== Danio rerio exosc2 (Exosome complex component RRP4) ==

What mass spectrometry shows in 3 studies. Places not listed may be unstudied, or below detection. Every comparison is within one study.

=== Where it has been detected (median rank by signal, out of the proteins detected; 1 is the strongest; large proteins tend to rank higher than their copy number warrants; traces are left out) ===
* PAC2 cells [#2800 of 6400 (1 study)]
* larval trunk [#3800 of 6800 (1 study)]
* liver [#3400 of 5200 (1 study)]

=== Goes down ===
* zebrafish PAC2 embryonic cell line cultured cells; day 28 (late stationary phase) vs day 4 (early exponential phase): 1.7x (n=3)